Title: RHTO_05962, Aryl-alcohol dehydrogenase, Rhodotorula toruloides

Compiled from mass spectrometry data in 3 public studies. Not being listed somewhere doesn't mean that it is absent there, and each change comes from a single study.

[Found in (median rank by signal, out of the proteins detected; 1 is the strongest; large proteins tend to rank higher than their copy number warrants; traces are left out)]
- cultured cells [no. 950 of 2600 (2 studies, 540 to 1400)]

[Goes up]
- xylose vs glucose as sole carbon source, in Rhodotorula toruloides CBS 14 cells grown in batch bioreactor cultures under nitrogen limitation: quantified only in xylose (n=3)
- adapted strain with 20 mmol/L H2O2 (171 h) vs parental strain without H2O2 (168 h), both in late stationary phase, in Rhodotorula toruloides cells grown on xylose in batch bioreactors: 1.7x (n=3)
- xylose vs glucose as carbon source, exponential phase, in Rhodotorula toruloides CCT 7815 cells grown in batch bioreactors in chemically defined mineral medium: 16x (n=2)

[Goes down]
- 120 h stationary phase vs 48 h exponential phase, in Rhodotorula toruloides cells grown on xylose in batch bioreactors: 1.7x (n=3)
- 168 h late stationary phase vs 48 h exponential phase, in Rhodotorula toruloides cells grown on xylose in batch bioreactors: 2x (n=3)